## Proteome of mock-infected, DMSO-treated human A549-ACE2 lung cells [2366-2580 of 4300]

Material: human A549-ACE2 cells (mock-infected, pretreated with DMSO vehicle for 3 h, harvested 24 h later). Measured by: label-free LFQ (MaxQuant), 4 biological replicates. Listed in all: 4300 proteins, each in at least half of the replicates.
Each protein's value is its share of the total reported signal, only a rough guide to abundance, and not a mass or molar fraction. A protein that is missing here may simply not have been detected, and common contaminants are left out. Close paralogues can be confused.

symbol	accession	protein	share (ppm)	found in
EMC8	O43402	ER membrane protein complex subunit 8	29	4/4
RAB3GAP1	Q15042	Rab3 GTPase-activating protein catalytic subunit	29	4/4
SIN3A	Q96ST3	Paired amphipathic helix protein Sin3a	29	4/4
FLYWCH2	Q96CP2	FLYWCH family member 2	29	4/4
ARPC5L	Q9BPX5	Actin-related protein 2/3 complex subunit 5-like protein	29	4/4
CD55	P08174	Complement decay-accelerating factor	29	4/4
DAZAP1	Q96EP5	DAZ-associated protein 1	29	4/4
LSM14A	Q8ND56	Protein LSM14 homolog A	29	4/4
VAC14	Q08AM6	Protein VAC14 homolog	29	4/4
NDUFAF2	Q8N183	NADH dehydrogenase [ubiquinone] 1 alpha subcomplex assembly factor 2	29	4/4
PIGS	Q96S52	GPI-anchor transamidase component PIGS	29	4/4
GPATCH4	Q5T3I0	G patch domain-containing protein 4	29	4/4
POMP	Q9Y244	Proteasome maturation protein	29	4/4
CD59	P13987	CD59 glycoprotein	29	3/4
ADI1	Q9BV57	Acireductone dioxygenase	29	4/4
ALDH16A1	Q8IZ83	Aldehyde dehydrogenase family 16 member A1	29	4/4
GOPC	Q9HD26	Golgi-associated PDZ and coiled-coil motif-containing protein	29	4/4
LARS2	Q15031	Leucine--tRNA ligase, mitochondrial	29	4/4
POLR1E	Q9GZS1	DNA-directed RNA polymerase I subunit RPA49	29	4/4
MAIP1	Q8WWC4	m-AAA protease-interacting protein 1, mitochondrial	29	4/4
MAP1LC3B/MAP1LC3B2	Q9GZQ8	Microtubule-associated protein 1 light chain 3 beta	29	4/4
DPP9	Q86TI2	Dipeptidyl peptidase 9	29	4/4
SDSL	Q96GA7	Serine dehydratase-like	29	4/4
TGFBI	Q15582	Transforming growth factor-beta-induced protein ig-h3	29	4/4
TESC	Q96BS2	Calcineurin B homologous protein 3	29	4/4
GSTZ1	O43708	Maleylacetoacetate isomerase	29	4/4
TMEM165	Q9HC07	Putative divalent cation/proton antiporter TMEM165	29	4/4
PPIH	O43447	Peptidyl-prolyl cis-trans isomerase H	29	4/4
WASHC3	Q9Y3C0	WASH complex subunit 3	29	4/4
GYG1	P46976	Glycogenin-1	28	4/4
CDK5RAP3	Q96JB5	CDK5 regulatory subunit-associated protein 3	28	4/4
PTER	Q96BW5	N-acetyltaurine hydrolase	28	4/4
DECR2	Q9NUI1	Peroxisomal 2,4-dienoyl-CoA reductase [(3E)-enoyl-CoA-producing]	28	4/4
EXOSC2	Q13868	Exosome complex component RRP4	28	4/4
PPP1R9B	Q96SB3	Neurabin-2	28	4/4
FAM83H	Q6ZRV2	Protein FAM83H	28	4/4
PKN1	Q16512	Serine/threonine-protein kinase N1	28	4/4
SEPHS1	P49903	Selenide, water dikinase 1	28	4/4
CSNK1A1	P48729	Casein kinase I isoform alpha	28	4/4
ALDH4A1	P30038	Delta-1-pyrroline-5-carboxylate dehydrogenase, mitochondrial	28	4/4
SNAP29	O95721	Synaptosomal-associated protein 29	28	4/4
UBASH3B	Q8TF42	Ubiquitin-associated and SH3 domain-containing protein B	28	4/4
GMPPA	Q96IJ6	Mannose-1-phosphate guanylyltransferase regulatory subunit alpha	28	4/4
GTPBP10	A4D1E9	GTP-binding protein 10	28	4/4
NUP62	P37198	Nuclear pore glycoprotein p62	28	4/4
TEX10	Q9NXF1	Testis-expressed protein 10	28	4/4
SLC35A4	L0R6Q1	SLC35A4 upstream open reading frame protein	28	4/4
PARD3	Q8TEW0	Partitioning defective 3 homolog	28	4/4
CPSF3	Q9UKF6	Cleavage and polyadenylation specificity factor subunit 3	28	4/4
STAM2	O75886	Signal transducing adapter molecule 2	28	4/4
ANLN	Q9NQW6	Anillin	28	4/4
BABAM2	Q9NXR7	BRISC and BRCA1-A complex member 2	28	4/4
UACA	Q9BZF9	Uveal autoantigen with coiled-coil domains and ankyrin repeats	28	4/4
RPP30	P78346	Ribonuclease P protein subunit p30	28	4/4
ATL2	Q8NHH9	Atlastin-2	28	4/4
FN3KRP	Q9HA64	Ketosamine-3-kinase	28	4/4
ITGA2	P17301	Integrin alpha-2	28	4/4
RNF214	Q8ND24	RING finger protein 214	28	4/4
NCOA4	Q13772	Nuclear receptor coactivator 4	28	4/4
VPS4B	O75351	Vacuolar protein sorting-associated protein 4B	28	4/4
DCTN4	Q9UJW0	Dynactin subunit 4	28	4/4
GATAD2B	Q8WXI9	Transcriptional repressor p66-beta	28	4/4
CARM1	Q86X55	Histone-arginine methyltransferase CARM1	28	4/4
NRBP1	Q9UHY1	Nuclear receptor-binding protein	27	4/4
ARPIN	Q7Z6K5	Arpin	27	4/4
TRAF2	Q12933	TNF receptor-associated factor 2	27	4/4
CENPB	P07199	Major centromere autoantigen B	27	4/4
THOC6	Q86W42	THO complex subunit 6	27	4/4
SCCPDH	Q8NBX0	Saccharopine dehydrogenase-like oxidoreductase	27	4/4
ZC3H11A	O75152	Zinc finger CCCH domain-containing protein 11A	27	4/4
RBM17	Q96I25	Splicing factor 45	27	4/4
RCC1L	Q96I51	RCC1-like G exchanging factor-like protein	27	4/4
MRPL18	Q9H0U6	Large ribosomal subunit protein uL18m	27	4/4
MICU2	Q8IYU8	Calcium uptake protein 2, mitochondrial	27	4/4
COMMD9	Q9P000	COMM domain-containing protein 9	27	4/4
ISYNA1	Q9NPH2	Inositol-3-phosphate synthase 1	27	4/4
PPAN	Q9NQ55	Suppressor of SWI4 1 homolog	27	4/4
GTF3C1	Q12789	General transcription factor 3C polypeptide 1	27	4/4
FKBP15	Q5T1M5	FK506-binding protein 15	27	4/4
SNRNP40	Q96DI7	U5 small nuclear ribonucleoprotein 40 kDa protein	27	4/4
CC2D1A	Q6P1N0	Coiled-coil and C2 domain-containing protein 1A	27	4/4
TIMM8B	Q9Y5J9	Mitochondrial import inner membrane translocase subunit Tim8 B	27	4/4
BCAT2	O15382	Branched-chain-amino-acid aminotransferase, mitochondrial	27	4/4
FAM162A	Q96A26	Protein FAM162A	27	4/4
NMI	Q13287	N-myc-interactor	27	4/4
ABCF3	Q9NUQ8	ATP-binding cassette sub-family F member 3	27	4/4
ZC3H4	Q9UPT8	Zinc finger CCCH domain-containing protein 4	27	4/4
BUD23	O43709	18S rRNA (guanine-N(7))-methyltransferase	27	4/4
UCHL3	P15374	Ubiquitin carboxyl-terminal hydrolase isozyme L3	27	4/4
TRIOBP	Q9H2D6	TRIO and F-actin-binding protein	27	4/4
VPS28	Q9UK41	Vacuolar protein sorting-associated protein 28 homolog	27	4/4
PHPT1	Q9NRX4	14 kDa phosphohistidine phosphatase	27	4/4
MOGS	Q13724	Mannosyl-oligosaccharide glucosidase	27	4/4
AARSD1	Q9BTE6	Alanyl-tRNA editing protein Aarsd1	27	4/4
ARFIP1	P53367	Arfaptin-1	27	4/4
CMSS1	Q9BQ75	Protein CMSS1	27	4/4
MRPL17	Q9NRX2	Large ribosomal subunit protein bL17m	27	4/4
CTSZ	Q9UBR2	Cathepsin Z	27	4/4
PAFAH1B2	P68402	Platelet-activating factor acetylhydrolase IB subunit alpha2	27	4/4
IRF2BP1	Q8IU81	Interferon regulatory factor 2-binding protein 1	27	4/4
NDUFS5	O43920	NADH dehydrogenase [ubiquinone] iron-sulfur protein 5	27	4/4
PATL1	Q86TB9	Protein PAT1 homolog 1	27	4/4
ARL1	P40616	ADP-ribosylation factor-like protein 1	27	4/4
SUGP2	Q8IX01	SURP and G-patch domain-containing protein 2	27	4/4
LXN	Q9BS40	Latexin	27	4/4
MRPS34	P82930	Small ribosomal subunit protein mS34	27	4/4
ANKFY1	Q9P2R3	Rabankyrin-5	27	4/4
METTL13	Q8N6R0	eEF1A lysine and N-terminal methyltransferase	27	4/4
CLPP	Q16740	ATP-dependent Clp protease proteolytic subunit, mitochondrial	27	4/4
TPD52L1	Q16890	Tumor protein D53	27	4/4
SCYL2	Q6P3W7	SCY1-like protein 2	27	4/4
GIT1	Q9Y2X7	ARF GTPase-activating protein GIT1	27	4/4
RCL1	Q9Y2P8	RNA 3'-terminal phosphate cyclase-like protein	27	4/4
DNAJC13	O75165	DnaJ homolog subfamily C member 13	27	4/4
NTMT1	Q9BV86	N-terminal Xaa-Pro-Lys N-methyltransferase 1	27	4/4
BCAS2	O75934	Pre-mRNA-splicing factor SPF27	27	4/4
DMAC1	Q96GE9	Distal membrane-arm assembly complex protein 1	27	4/4
UBXN4	Q92575	UBX domain-containing protein 4	26	4/4
PIK3C2A	O00443	Phosphatidylinositol 4-phosphate 3-kinase C2 domain-containing subunit alpha	26	4/4
DNAJC10	Q8IXB1	DnaJ homolog subfamily C member 10	26	4/4
TENM3	Q9P273	Teneurin-3	26	3/4
AIFM2	Q9BRQ8	Ferroptosis suppressor protein 1	26	4/4
MRI1	Q9BV20	Methylthioribose-1-phosphate isomerase	26	4/4
MICOS13	Q5XKP0	MICOS complex subunit MIC13	26	4/4
ATRX	P46100	Transcriptional regulator ATRX	26	4/4
NXF1	Q9UBU9	Nuclear RNA export factor 1	26	4/4
TMEM205	Q6UW68	Transmembrane protein 205	26	4/4
ABHD11	Q8NFV4	sn-1-specific diacylglycerol lipase ABHD11	26	4/4
TMTC3	Q6ZXV5	Protein O-mannosyl-transferase TMTC3	26	4/4
SLC25A22	Q9H936	Mitochondrial glutamate carrier 1	26	4/4
RFC3	P40938	Replication factor C subunit 3	26	4/4
TBC1D10B	Q4KMP7	TBC1 domain family member 10B	26	4/4
RPL7L1	Q6DKI1	Ribosomal protein uL30-like	26	4/4
SDC1	P18827	Syndecan-1	26	4/4
LARP7	Q4G0J3	La-related protein 7	26	4/4
NADK2	Q4G0N4	NAD kinase 2, mitochondrial	26	4/4
NXN	Q6DKJ4	Nucleoredoxin	26	4/4
NAA25	Q14CX7	N-alpha-acetyltransferase 25, NatB auxiliary subunit	26	4/4
PLRG1	O43660	Pleiotropic regulator 1	26	4/4
PRPSAP2	O60256	Phosphoribosyl pyrophosphate synthase-associated protein 2	26	4/4
TATDN1	Q6P1N9	Deoxyribonuclease TATDN1	26	4/4
DERA	Q9Y315	Deoxyribose-phosphate aldolase	26	4/4
POLD2	P49005	DNA polymerase delta subunit 2	26	4/4
MAP2K4	P45985	Dual specificity mitogen-activated protein kinase kinase 4	26	4/4
RRP9	O43818	U3 small nucleolar RNA-interacting protein 2	26	4/4
MRPL3	P09001	Large ribosomal subunit protein uL3m	26	4/4
GABARAPL2	P60520	Gamma-aminobutyric acid receptor-associated protein-like 2	26	4/4
ATG7	O95352	Ubiquitin-like modifier-activating enzyme ATG7	26	4/4
CNOT3	O75175	CCR4-NOT transcription complex subunit 3	26	4/4
MRPL50	Q8N5N7	Large ribosomal subunit protein mL50	26	3/4
ORMDL1/ORMDL2	Q9P0S3	ORM1-like protein 1	26	4/4
NELFCD	Q8IXH7	Negative elongation factor C/D	26	4/4
CEP170	Q5SW79	Centrosomal protein of 170 kDa	26	4/4
SMARCC1	Q92922	SWI/SNF complex subunit SMARCC1	26	4/4
RIDA	P52758	2-iminobutanoate/2-iminopropanoate deaminase	26	4/4
CPSF1	Q10570	Cleavage and polyadenylation specificity factor subunit 1	26	4/4
PLD3	Q8IV08	5'-3' exonuclease PLD3	26	4/4
UBE3C	Q15386	Ubiquitin-protein ligase E3C	26	4/4
BET1	O15155	BET1 homolog	26	4/4
NOPCHAP1	Q8N5I9	NOP protein chaperone 1	26	4/4
FBXO22	Q8NEZ5	F-box only protein 22	26	4/4
METTL3	Q86U44	N(6)-adenosine-methyltransferase catalytic subunit METTL3	26	4/4
UBE3A	Q05086	Ubiquitin-protein ligase E3A	26	4/4
TRMT61A	Q96FX7	tRNA (adenine(58)-N(1))-methyltransferase catalytic subunit TRMT61A	25	4/4
MAGT1	Q9H0U3	Dolichyl-diphosphooligosaccharide--protein glycosyltransferase subunit MAGT1	25	4/4
ACTBL2	Q562R1	Beta-actin-like protein 2	25	3/4
ARHGAP17	Q68EM7	Rho GTPase-activating protein 17	25	4/4
RPRD1B	Q9NQG5	Regulation of nuclear pre-mRNA domain-containing protein 1B	25	4/4
PKP2	Q99959	Plakophilin-2	25	4/4
INPPL1	O15357	Phosphatidylinositol 3,4,5-trisphosphate 5-phosphatase 2	25	4/4
SGPL1	O95470	Sphingosine-1-phosphate lyase 1	25	4/4
ILKAP	Q9H0C8	Integrin-linked kinase-associated serine/threonine phosphatase 2C	25	4/4
CENPV	Q7Z7K6	Centromere protein V	25	4/4
B4GALT1	P15291	Beta-1,4-galactosyltransferase 1	25	4/4
BID	P55957	BH3-interacting domain death agonist	25	4/4
DLGAP4	Q9Y2H0	Disks large-associated protein 4	25	4/4
SUN1	O94901	SUN domain-containing protein 1	25	4/4
CHD3	Q12873	Chromodomain-helicase-DNA-binding protein 3	25	2/4
AKAP1	Q92667	A-kinase anchor protein 1, mitochondrial	25	4/4
VCPIP1	Q96JH7	Deubiquitinating protein VCPIP1	25	4/4
QKI	Q96PU8	KH domain-containing RNA-binding protein QKI	25	4/4
RBM15	Q96T37	RNA-binding protein 15	25	4/4
SLC25A12	O75746	Electrogenic aspartate/glutamate antiporter SLC25A12, mitochondrial	25	4/4
COMMD4	Q9H0A8	COMM domain-containing protein 4	25	4/4
CAB39	Q9Y376	Calcium-binding protein 39	25	4/4
DHRS4	Q9BTZ2	Dehydrogenase/reductase SDR family member 4	25	4/4
MON2	Q7Z3U7	Protein MON2 homolog	25	4/4
TRIP11	Q15643	Thyroid receptor-interacting protein 11	25	4/4
ABI1	Q8IZP0	Abl interactor 1	25	4/4
DNAJC3	Q13217	DnaJ homolog subfamily C member 3	25	4/4
CRNKL1	Q9BZJ0	Crooked neck-like protein 1	25	4/4
PPAT	Q06203	Amidophosphoribosyltransferase	25	4/4
EPDR1	Q9UM22	Mammalian ependymin-related protein 1	25	4/4
ABR	Q12979	Active breakpoint cluster region-related protein	25	4/4
DNAJC11	Q9NVH1	DnaJ homolog subfamily C member 11	25	4/4
LAMTOR5	O43504	Ragulator complex protein LAMTOR5	25	4/4
IPO11	Q9UI26	Importin-11	25	4/4
TMEM263	Q8WUH6	Transmembrane protein 263	25	4/4
SVIL	O95425	Supervillin	25	4/4
CNBP	P62633	CCHC-type zinc finger nucleic acid binding protein	25	4/4
PADI2	Q9Y2J8	Protein-arginine deiminase type-2	25	4/4
HGH1	Q9BTY7	Protein HGH1 homolog	25	4/4
CHD1L	Q86WJ1	Chromodomain-helicase-DNA-binding protein 1-like	25	4/4
SH3GLB1	Q9Y371	Endophilin-B1	25	4/4
CTBP1	Q13363	C-terminal-binding protein 1	25	4/4
CHMP5	Q9NZZ3	Charged multivesicular body protein 5	25	3/4
SPINT2	O43291	Kunitz-type protease inhibitor 2	25	4/4
CSTF1	Q05048	Cleavage stimulation factor subunit 1	25	4/4
AACS	Q86V21	Acetoacetyl-CoA synthetase	25	4/4
STAG2	Q8N3U4	Cohesin subunit SA-2	25	4/4
LSG1	Q9H089	Large subunit GTPase 1 homolog	25	4/4
CISD2	Q8N5K1	CDGSH iron-sulfur domain-containing protein 2	24	4/4
RPA2	P15927	Replication protein A 32 kDa subunit	24	4/4
RABEP2	Q9H5N1	Rab GTPase-binding effector protein 2	24	4/4
WASL	O00401	Actin nucleation-promoting factor WASL	24	4/4